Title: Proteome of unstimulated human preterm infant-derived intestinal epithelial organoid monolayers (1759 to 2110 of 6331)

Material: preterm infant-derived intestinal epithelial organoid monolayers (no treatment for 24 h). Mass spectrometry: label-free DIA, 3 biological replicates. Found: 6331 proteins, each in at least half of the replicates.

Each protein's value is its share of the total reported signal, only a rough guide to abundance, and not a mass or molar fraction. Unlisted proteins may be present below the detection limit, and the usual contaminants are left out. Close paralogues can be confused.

- COL4A2 (Collagen alpha-2(IV) chain); 53 ppm
- CISD1 (CDGSH iron-sulfur domain-containing protein 1); 53 ppm
- ARMC10 (Armadillo repeat-containing protein 10); 53 ppm
- PPP1R13L (RelA-associated inhibitor); 53 ppm
- PITPNA (Phosphatidylinositol transfer protein alpha isoform); 53 ppm
- SNRNP70 (U1 small nuclear ribonucleoprotein 70 kDa); 53 ppm
- QNG1 (Queuosine 5'-phosphate N-glycosylase/hydrolase); 53 ppm
- GSTT1 (Glutathione S-transferase theta-1); 53 ppm
- TOLLIP (Toll-interacting protein); 53 ppm
- APLP2 (Amyloid beta precursor like protein 2); 53 ppm
- USP7 (Ubiquitin carboxyl-terminal hydrolase 7); 53 ppm
- PRKCA (Protein kinase C alpha type); 53 ppm
- CHTOP (Chromatin target of PRMT1 protein); 53 ppm
- RAB22A (Ras-related protein Rab-22A); 52 ppm
- FBL (rRNA 2'-O-methyltransferase fibrillarin); 52 ppm
- MACROH2A2 (Core histone macro-H2A.2); 52 ppm
- ACSF2 (Medium-chain acyl-CoA ligase ACSF2, mitochondrial); 52 ppm
- PPME1 (Protein phosphatase methylesterase 1); 52 ppm
- NDUFB11 (NADH dehydrogenase [ubiquinone] 1 beta subcomplex subunit 11, mitochondrial); 52 ppm
- PFKFB2 (6-phosphofructo-2-kinase/fructose-2,6-bisphosphatase 2); 52 ppm
- SLC51A (Organic solute transporter subunit alpha); 52 ppm
- GALNT2 (Polypeptide N-acetylgalactosaminyltransferase 2); 52 ppm
- EIF3D (Eukaryotic translation initiation factor 3 subunit D); 52 ppm
- PITPNB (Phosphatidylinositol transfer protein beta isoform); 52 ppm
- ENTPD5 (Nucleoside diphosphate phosphatase ENTPD5); 52 ppm
- TMEM11 (Transmembrane protein 11, mitochondrial); 52 ppm
- IMPDH2 (Inosine-5'-monophosphate dehydrogenase 2); 52 ppm
- SUMF2 (Inactive C-alpha-formylglycine-generating enzyme 2); 52 ppm
- SDF4 (45 kDa calcium-binding protein); 52 ppm
- LSM7 (U6 snRNA-associated Sm-like protein LSm7); 52 ppm
- EPB41L3 (Band 4.1-like protein 3); 52 ppm
- RAB4B (Ras-related protein Rab-4B); 52 ppm
- CHP1 (Calcineurin B homologous protein 1); 52 ppm
- ABHD12 (Lysophosphatidylserine lipase ABHD12); 52 ppm
- MT-ND4 (NADH-ubiquinone oxidoreductase chain 4); 52 ppm
- LAMP2 (Lysosome-associated membrane glycoprotein 2); 52 ppm
- PIK3C3 (Phosphatidylinositol 3-kinase catalytic subunit type 3); 52 ppm
- PRPSAP2 (Phosphoribosyl pyrophosphate synthase-associated protein 2); 52 ppm
- DYNC1I2 (Cytoplasmic dynein 1 intermediate chain 2); 52 ppm
- G3BP2 (Ras GTPase-activating protein-binding protein 2); 52 ppm
- CRIP1 (Cysteine-rich protein 1); 52 ppm
- GLS (Glutaminase kidney isoform, mitochondrial); 52 ppm
- RPIA (Ribose-5-phosphate isomerase); 51 ppm
- NDUFB6 (NADH dehydrogenase [ubiquinone] 1 beta subcomplex subunit 6); 51 ppm
- SMIM24 (Small integral membrane protein 24); 51 ppm
- DDI2 (Protein DDI1 homolog 2); 51 ppm
- AIP (AH receptor-interacting protein); 51 ppm
- MT1H (Metallothionein-1H); 51 ppm
- MTCH1 (Mitochondrial carrier homolog 1); 51 ppm
- RMDN1 (Regulator of microtubule dynamics protein 1); 51 ppm
- UCHL3 (Ubiquitin carboxyl-terminal hydrolase isozyme L3); 51 ppm
- SUCLA2 (Succinate--CoA ligase [ADP-forming] subunit beta, mitochondrial); 51 ppm
- CBR4 (3-oxoacyl-[acyl-carrier-protein] reductase); 51 ppm
- LSM8 (U6 snRNA-associated Sm-like protein LSm8); 51 ppm
- CYP27A1 (Sterol 26-hydroxylase, mitochondrial); 51 ppm
- GNAI1 (Guanine nucleotide-binding protein G(i) subunit alpha-1); 51 ppm
- ACOT1 (Acyl-coenzyme A thioesterase 1); 51 ppm
- NDUFS5 (NADH dehydrogenase [ubiquinone] iron-sulfur protein 5); 51 ppm
- NUMB (Protein numb homolog); 51 ppm
- SPINT2 (Kunitz-type protease inhibitor 2); 51 ppm
- AGPAT1 (1-acyl-sn-glycerol-3-phosphate acyltransferase alpha); 51 ppm
- ARHGEF16 (Rho guanine nucleotide exchange factor 16); 50 ppm
- HMOX1 (Heme oxygenase 1); 50 ppm
- SSRP1 (FACT complex subunit SSRP1); 50 ppm
- PXN (Paxillin); 50 ppm
- TACO1 (Translational activator of cytochrome c oxidase 1); 50 ppm
- DYNC1LI1 (Cytoplasmic dynein 1 light intermediate chain 1); 50 ppm
- GMPR2 (GMP reductase 2); 50 ppm
- SH3KBP1 (SH3 domain-containing kinase-binding protein 1); 50 ppm
- PGAM5 (Serine/threonine-protein phosphatase PGAM5, mitochondrial); 50 ppm
- NRBP1 (Nuclear receptor-binding protein); 50 ppm
- SPTLC1 (Serine palmitoyltransferase 1); 50 ppm
- TRIP10 (Cdc42-interacting protein 4); 50 ppm
- SLC31A1 (High affinity copper uptake protein 1); 50 ppm
- SMAD3/SMAD2 (Mothers against decapentaplegic homolog 3); 50 ppm
- GALNT7 (N-acetylgalactosaminyltransferase 7); 50 ppm
- EIF2AK2 (Interferon-induced, double-stranded RNA-activated protein kinase); 50 ppm
- MAP4K4/MINK1/TNIK (Mitogen-activated protein kinase kinase kinase kinase 4); 50 ppm
- RAB3D (Ras-related protein Rab-3D); 50 ppm
- EMD (Emerin); 50 ppm
- SNX12 (Sorting nexin-12); 50 ppm
- MRPL55 (Large ribosomal subunit protein mL55); 50 ppm
- IMUP (Immortalization up-regulated protein); 50 ppm
- GNPDA1 (Glucosamine-6-phosphate deaminase 1); 50 ppm
- AACS (Acetoacetyl-CoA synthetase); 50 ppm
- ZFPL1 (Zinc finger protein-like 1); 50 ppm
- CLIC3 (Chloride intracellular channel protein 3); 50 ppm
- COX20 (Cytochrome c oxidase assembly protein COX20, mitochondrial); 49 ppm
- LAMTOR1 (Ragulator complex protein LAMTOR1); 49 ppm
- GCNT3 (Beta-1,3-galactosyl-O-glycosyl-glycoprotein beta-1,6-N-acetylglucosaminyltransferase 3); 49 ppm
- FAM120A (Constitutive coactivator of PPAR-gamma-like protein 1); 49 ppm
- DNAJB4 (DnaJ homolog subfamily B member 4); 49 ppm
- CSRP1 (Cysteine and glycine-rich protein 1); 49 ppm
- CAMK2G (Calcium/calmodulin-dependent protein kinase type II subunit gamma); 49 ppm
- SH3GLB2 (Endophilin-B2); 49 ppm
- PRXL2B (Prostamide/prostaglandin F synthase); 49 ppm
- NUCB2 (Nucleobindin-2); 49 ppm
- PKN2 (Serine/threonine-protein kinase N2); 49 ppm
- FMC1/LUC7L2 (Protein FMC1 homolog); 49 ppm
- TP53I3 (Quinone oxidoreductase PIG3); 49 ppm
- ITPK1 (Inositol-tetrakisphosphate 1-kinase); 49 ppm
- UMPS (Uridine 5'-monophosphate synthase); 49 ppm
- ARHGAP17 (Rho GTPase-activating protein 17); 49 ppm
- TARS3/TARS1 (Threonine--tRNA ligase 2, cytoplasmic); 49 ppm
- GNPAT (Dihydroxyacetone phosphate acyltransferase); 49 ppm
- USP9Y/USP9X (Ubiquitin carboxyl-terminal hydrolase 9Y); 49 ppm
- AP3D1 (AP-3 complex subunit delta-1); 49 ppm
- DST (Dystonin); 49 ppm
- FAM177A1 (Protein FAM177A1); 49 ppm
- MUC3A (Mucin-3A); 49 ppm
- DHRS3 (Short-chain dehydrogenase/reductase 3); 49 ppm
- EEF1E1 (Eukaryotic translation elongation factor 1 epsilon-1); 48 ppm
- B3GALT5 (Beta-1,3-galactosyltransferase 5); 48 ppm
- SRSF2 (Serine/arginine-rich splicing factor 2); 48 ppm
- NUMA1 (Nuclear mitotic apparatus protein 1); 48 ppm
- NECTIN2 (Nectin-2); 48 ppm
- MTFP1 (Mitochondrial fission process protein 1); 48 ppm
- NAE1 (NEDD8-activating enzyme E1 regulatory subunit); 48 ppm
- ANKHD1 (Ankyrin repeat and KH domain-containing protein 1); 48 ppm
- MPI (Mannose-6-phosphate isomerase); 48 ppm
- ABCF1 (ATP-binding cassette sub-family F member 1); 48 ppm
- PRKAR1A (cAMP-dependent protein kinase type I-alpha regulatory subunit); 48 ppm
- SIGMAR1 (Sigma non-opioid intracellular receptor 1); 48 ppm
- CTSA (Lysosomal protective protein); 48 ppm
- TIMM44 (Mitochondrial import inner membrane translocase subunit TIM44); 48 ppm
- GPX2 (Glutathione peroxidase 2); 48 ppm
- GNAQ (Guanine nucleotide-binding protein G(q) subunit alpha); 48 ppm
- RBX1 (E3 ubiquitin-protein ligase RBX1); 48 ppm
- OPA1 (Dynamin-like GTPase OPA1, mitochondrial); 48 ppm
- EIF1AY/EIF1AX (Eukaryotic translation initiation factor 1A, Y-chromosomal); 48 ppm
- SLC16A1 (Monocarboxylate transporter 1); 48 ppm
- CPS1 (Carbamoyl-phosphate synthase [ammonia], mitochondrial); 48 ppm
- CORO7 (Coronin-7); 48 ppm
- EPS8L1 (Epidermal growth factor receptor kinase substrate 8-like protein 1); 48 ppm
- BOLA2 (BolA-like protein 2); 48 ppm
- EMC1 (ER membrane protein complex subunit 1); 48 ppm
- ACADM (Medium-chain specific acyl-CoA dehydrogenase, mitochondrial); 48 ppm
- DHRS4 (Dehydrogenase/reductase SDR family member 4); 48 ppm
- WDR77 (Methylosome protein WDR77); 48 ppm
- PGP (Glycerol-3-phosphate phosphatase); 48 ppm
- STAT1 (Signal transducer and activator of transcription 1-alpha/beta); 47 ppm
- SCRN2 (Secernin-2); 47 ppm
- IAH1 (Isoamyl acetate-hydrolyzing esterase 1 homolog); 47 ppm
- PRKAG1 (5'-AMP-activated protein kinase subunit gamma-1); 47 ppm
- GDPD3 (Lysophospholipase D GDPD3); 47 ppm
- MVB12A (Multivesicular body subunit 12A); 47 ppm
- TAP1 (Antigen peptide transporter 1); 47 ppm
- DRG1 (Developmentally-regulated GTP-binding protein 1); 47 ppm
- LPCAT2 (Lysophosphatidylcholine acyltransferase 2); 47 ppm
- SEC23B (Protein transport protein Sec23B); 47 ppm
- PNKD (Probable thioesterase PNKD); 47 ppm
- CUL5 (Cullin-5); 47 ppm
- SDF2L1 (Stromal cell-derived factor 2-like protein 1); 47 ppm
- AP1M2 (AP-1 complex subunit mu-2); 47 ppm
- OSTF1 (Osteoclast-stimulating factor 1); 47 ppm
- NT5C (5'(3')-deoxyribonucleotidase, cytosolic type); 47 ppm
- COG1 (Conserved oligomeric Golgi complex subunit 1); 47 ppm
- ECPAS (Proteasome adapter and scaffold protein ECM29); 47 ppm
- MRPL57 (Large ribosomal subunit protein mL63); 47 ppm
- CD59 (CD59 glycoprotein); 47 ppm
- MGAM/MGAM2 (Maltase-glucoamylase); 47 ppm
- HNF4A (Hepatocyte nuclear factor 4-alpha); 47 ppm
- LEMD2 (LEM domain-containing protein 2); 47 ppm
- APOOL (MICOS complex subunit MIC27); 47 ppm
- PTK2 (Focal adhesion kinase 1); 47 ppm
- NDUFA5 (NADH dehydrogenase [ubiquinone] 1 alpha subcomplex subunit 5); 47 ppm
- GRN (Progranulin); 46 ppm
- RDH10 (Retinol dehydrogenase 10); 46 ppm
- IGF2R (Cation-independent mannose-6-phosphate receptor); 46 ppm
- NIF3L1 (NIF3-like protein 1); 46 ppm
- GOLGA3 (Golgin subfamily A member 3); 46 ppm
- SON (Protein SON); 46 ppm
- PRR15L (Proline-rich protein 15-like protein); 46 ppm
- AGK (Acylglycerol kinase, mitochondrial); 46 ppm
- GIPC2 (PDZ domain-containing protein GIPC2); 46 ppm
- STRAP (Serine-threonine kinase receptor-associated protein); 46 ppm
- PYCR1 (Pyrroline-5-carboxylate reductase 1, mitochondrial); 46 ppm
- RHBDD2 (Rhomboid domain-containing protein 2); 46 ppm
- GFM1 (Elongation factor G, mitochondrial); 46 ppm
- SUMO1 (Small ubiquitin-related modifier 1); 46 ppm
- ATP2B1 (Plasma membrane calcium-transporting ATPase 1); 46 ppm
- SSH3 (Protein phosphatase Slingshot homolog 3); 46 ppm
- MAP1S (Microtubule-associated protein 1S); 46 ppm
- MAT2B (Methionine adenosyltransferase 2 subunit beta); 46 ppm
- FA2H (Fatty acid 2-hydroxylase); 46 ppm
- TPRN (Taperin); 46 ppm
- AP3M1 (AP-3 complex subunit mu-1); 46 ppm
- PNPLA6 (Patatin-like phospholipase domain-containing protein 6); 46 ppm
- PCCB (Propionyl-CoA carboxylase beta chain, mitochondrial); 45 ppm
- UBA3 (NEDD8-activating enzyme E1 catalytic subunit); 45 ppm
- ALAD (Delta-aminolevulinic acid dehydratase); 45 ppm
- PPP6R1 (Serine/threonine-protein phosphatase 6 regulatory subunit 1); 45 ppm
- L2HGDH (L-2-hydroxyglutarate dehydrogenase, mitochondrial); 45 ppm
- NDRG3 (Protein NDRG3); 45 ppm
- GGCT (Gamma-glutamylcyclotransferase); 45 ppm
- EPS15L1 (Epidermal growth factor receptor substrate 15-like 1); 45 ppm
- ARL8B (ADP-ribosylation factor-like protein 8B); 45 ppm
- SCRIB (Protein scribble homolog); 45 ppm
- ESPN (Espin); 45 ppm
- GSPT1 (Eukaryotic peptide chain release factor GTP-binding subunit ERF3A); 45 ppm
- PREB (Guanine nucleotide-exchange factor SEC12); 45 ppm
- TJP1 (Tight junction protein 1); 45 ppm
- KYAT3 (Kynurenine--oxoglutarate transaminase 3); 45 ppm
- UBQLN1 (Ubiquilin-1); 45 ppm
- NDUFB3 (NADH dehydrogenase [ubiquinone] 1 beta subcomplex subunit 3); 45 ppm
- IPO5 (Importin-5); 45 ppm
- GAN (Gigaxonin); 45 ppm
- CSK (Tyrosine-protein kinase CSK); 45 ppm
- RHOT2 (Mitochondrial Rho GTPase 2); 45 ppm
- EDF1 (Endothelial differentiation-related factor 1); 44 ppm
- TBRG4 (FAST kinase domain-containing protein 4); 44 ppm
- CST3 (Cystatin-C); 44 ppm
- STK24 (Serine/threonine-protein kinase 24); 44 ppm
- YES1 (Tyrosine-protein kinase Yes); 44 ppm
- SNX2 (Sorting nexin-2); 44 ppm
- C2CD5 (C2 domain-containing protein 5); 44 ppm
- HLA-B (HLA class I histocompatibility antigen, B alpha chain); 44 ppm
- PPP6C (Serine/threonine-protein phosphatase 6 catalytic subunit); 44 ppm
- PYCARD (Apoptosis-associated speck-like protein containing a CARD); 44 ppm
- NDUFB5 (NADH dehydrogenase [ubiquinone] 1 beta subcomplex subunit 5, mitochondrial); 44 ppm
- DPP7 (Dipeptidyl peptidase 2); 44 ppm
- ATP6V1H (V-type proton ATPase subunit H); 44 ppm
- RAB34 (Ras-related protein Rab-34); 44 ppm
- PNPO (Pyridoxine-5'-phosphate oxidase); 44 ppm
- RAP2B/RAP2C (Ras-related protein Rap-2b); 44 ppm
- PPL (Periplakin); 44 ppm
- PDE12 (2',5'-phosphodiesterase 12); 44 ppm
- SRP54 (Signal recognition particle subunit SRP54); 44 ppm
- RTRAF (RNA transcription, translation and transport factor protein); 44 ppm
- QSOX1 (Sulfhydryl oxidase 1); 44 ppm
- PRMT1 (Protein arginine N-methyltransferase 1); 44 ppm
- MOV10 (Helicase MOV-10); 44 ppm
- CSNK2B (Casein kinase II subunit beta); 44 ppm
- PPIC (Peptidyl-prolyl cis-trans isomerase C); 43 ppm
- PTGR2 (Prostaglandin reductase 2); 43 ppm
- GOLGA2 (Golgin subfamily A member 2); 43 ppm
- ACIN1 (Apoptotic chromatin condensation inducer in the nucleus); 43 ppm
- ABCE1 (ATP-binding cassette sub-family E member 1); 43 ppm
- NADSYN1 (Glutamine-dependent NAD(+) synthetase); 43 ppm
- IDE (Insulin-degrading enzyme); 43 ppm
- BZW2 (eIF5-mimic protein 1); 43 ppm
- BCAR1 (Breast cancer anti-estrogen resistance protein 1); 43 ppm
- FAM114A2 (Protein FAM114A2); 43 ppm
- PLD3 (5'-3' exonuclease PLD3); 43 ppm
- YIPF5 (Protein YIPF5); 43 ppm
- PHPT1 (14 kDa phosphohistidine phosphatase); 43 ppm
- PFDN2 (Prefoldin subunit 2); 43 ppm
- ZC3HAV1 (Zinc finger CCCH-type antiviral protein 1); 43 ppm
- DENR (Density-regulated protein); 43 ppm
- CA12 (Carbonic anhydrase 12); 43 ppm
- EPN1 (Epsin-1); 43 ppm
- CTH (Cystathionine gamma-lyase); 43 ppm
- IPO9 (Importin-9); 43 ppm
- DUSP3 (Dual specificity protein phosphatase 3); 43 ppm
- GUCY2C (Guanylyl cyclase C); 43 ppm
- CALB2 (Calretinin); 43 ppm
- DECR2 (Peroxisomal 2,4-dienoyl-CoA reductase [(3E)-enoyl-CoA-producing]); 43 ppm
- NUP54 (Nucleoporin p54); 43 ppm
- CSDE1 (Cold shock domain-containing protein E1); 43 ppm
- AP1G2 (AP-1 complex subunit gamma-like 2); 43 ppm
- STK26 (Serine/threonine-protein kinase 26); 42 ppm
- TIA1/TIAL1 (Cytotoxic granule associated RNA binding protein TIA1); 42 ppm
- NEU1 (Sialidase-1); 42 ppm
- PAPSS1 (Bifunctional 3'-phosphoadenosine 5'-phosphosulfate synthase 1); 42 ppm
- YKT6 (Synaptobrevin homolog YKT6); 42 ppm
- HARS1 (Histidine--tRNA ligase, cytoplasmic); 42 ppm
- SKIC8 (Superkiller complex protein 8); 42 ppm
- GGT1 (Glutathione hydrolase 1 proenzyme); 42 ppm
- TARS2 (Threonine--tRNA ligase, mitochondrial); 42 ppm
- SNX1 (Sorting nexin-1); 42 ppm
- SDCBP (Syntenin-1); 42 ppm
- ABCG2 (Broad substrate specificity ATP-binding cassette transporter ABCG2); 42 ppm
- SNX6 (Sorting nexin-6); 42 ppm
- KDSR (3-ketodihydrosphingosine reductase); 42 ppm
- MRPL2 (Large ribosomal subunit protein uL2m); 42 ppm
- BDH2 (Dehydrogenase/reductase SDR family member 6); 42 ppm
- COQ6 (Ubiquinone biosynthesis monooxygenase COQ6, mitochondrial); 42 ppm
- MRPS7 (Small ribosomal subunit protein uS7m); 42 ppm
- PPIF (Peptidyl-prolyl cis-trans isomerase F, mitochondrial); 42 ppm
- HERC4 (Probable E3 ubiquitin-protein ligase HERC4); 42 ppm
- DKC1 (H/ACA ribonucleoprotein complex subunit DKC1); 42 ppm
- BPNT2 (Golgi-resident adenosine 3',5'-bisphosphate 3'-phosphatase); 42 ppm
- LAMB4 (Laminin subunit beta-4); 42 ppm
- PLXNB2 (Plexin-B2); 42 ppm
- GOLM1 (Golgi membrane protein 1); 42 ppm
- TXN2 (Thioredoxin, mitochondrial); 42 ppm
- ARHGAP27 (Rho GTPase-activating protein 27); 42 ppm
- ANXA6 (Annexin A6); 42 ppm
- BLMH (Bleomycin hydrolase); 42 ppm
- BCL2L13 (Bcl-2-like protein 13); 42 ppm
- NUP210 (Nuclear pore membrane glycoprotein 210); 42 ppm
- STARD10 (START domain-containing protein 10); 42 ppm
- SRM (Spermidine synthase); 42 ppm
- LARP4B (La-related protein 4B); 41 ppm
- RHOG (Rho-related GTP-binding protein RhoG); 41 ppm
- PTER (N-acetyltaurine hydrolase); 41 ppm
- SORL1 (Sortilin-related receptor); 41 ppm
- DNAJC11 (DnaJ homolog subfamily C member 11); 41 ppm
- DENND4C (DENN domain-containing protein 4C); 41 ppm
- SEPTIN11 (Septin-11); 41 ppm
- TEX264 (Testis-expressed protein 264); 41 ppm
- CD151 (CD151 antigen); 41 ppm
- MRPL19 (Large ribosomal subunit protein bL19m); 41 ppm
- MTX2 (Metaxin-2); 41 ppm
- STAT3 (Signal transducer and activator of transcription 3); 41 ppm
- PTCD3 (Small ribosomal subunit protein mS39); 41 ppm
- PITRM1 (Presequence protease, mitochondrial); 41 ppm
- CLIP2 (CAP-Gly domain-containing linker protein 2); 41 ppm
- MRPL58 (Large ribosomal subunit protein mL62); 41 ppm
- TRIM16 (Tripartite motif-containing protein 16); 41 ppm
- MYO1E (Unconventional myosin-Ie); 41 ppm
- FGD4 (FYVE, RhoGEF and PH domain-containing protein 4); 41 ppm
- GPD1L (Glycerol-3-phosphate dehydrogenase 1-like protein); 41 ppm
- MRPL23 (Large ribosomal subunit protein uL23m); 40 ppm
- MINPP1 (Multiple inositol polyphosphate phosphatase 1); 40 ppm
- MRPL21 (Large ribosomal subunit protein bL21m); 40 ppm
- MTPN (Myotrophin); 40 ppm
- CNN3 (Calponin-3); 40 ppm
- TRIM21 (E3 ubiquitin-protein ligase TRIM21); 40 ppm
- MRRF (Ribosome-recycling factor, mitochondrial); 40 ppm
- EHD4 (EH domain-containing protein 4); 40 ppm
- DOCK5 (Dedicator of cytokinesis protein 5); 40 ppm
- SULT1B1 (Sulfotransferase 1B1); 40 ppm
- GOLT1B (Vesicle transport protein GOT1B); 40 ppm
- FSCN1 (Fascin); 40 ppm
- MOGAT2 (2-acylglycerol O-acyltransferase 2); 40 ppm
- UFC1 (Ubiquitin-fold modifier-conjugating enzyme 1); 40 ppm
- DLG1 (Disks large homolog 1); 40 ppm
- TM9SF1 (Transmembrane 9 superfamily member 1); 40 ppm
- IGBP1 (Immunoglobulin-binding protein 1); 40 ppm
- PGPEP1 (Pyroglutamyl-peptidase 1); 40 ppm
- RPRD1B (Regulation of nuclear pre-mRNA domain-containing protein 1B); 40 ppm
- UBA2 (SUMO-activating enzyme subunit 2); 40 ppm
- FXR2 (RNA-binding protein FXR2); 40 ppm
- CA4 (Carbonic anhydrase 4); 40 ppm
- ACAD9 (Complex I assembly factor ACAD9, mitochondrial); 40 ppm
- BUB3 (Mitotic checkpoint protein BUB3); 40 ppm
- IGFBP2 (Insulin-like growth factor-binding protein 2); 40 ppm
- ELOVL5 (Very long chain fatty acid elongase 5); 40 ppm
- SHMT1 (Serine hydroxymethyltransferase, cytosolic); 40 ppm
- UGT1A1 (UDP-glucuronosyltransferase 1A1); 40 ppm
- MYH10 (Myosin-10); 39 ppm
- PTPA (Serine/threonine-protein phosphatase 2A activator); 39 ppm
- CUL3 (Cullin-3); 39 ppm
- SMC3 (Structural maintenance of chromosomes protein 3); 39 ppm
- TMEM263 (Transmembrane protein 263); 39 ppm
- PIGS (GPI-anchor transamidase component PIGS); 39 ppm
- MBNL2/MBNL1 (Muscleblind-like protein 2); 39 ppm
- GMPS (GMP synthase [glutamine-hydrolyzing]); 39 ppm
- PUM2 (Pumilio homolog 2); 39 ppm
- MBNL1 (Muscleblind-like protein 1); 39 ppm
- DCTN1 (Dynactin subunit 1); 39 ppm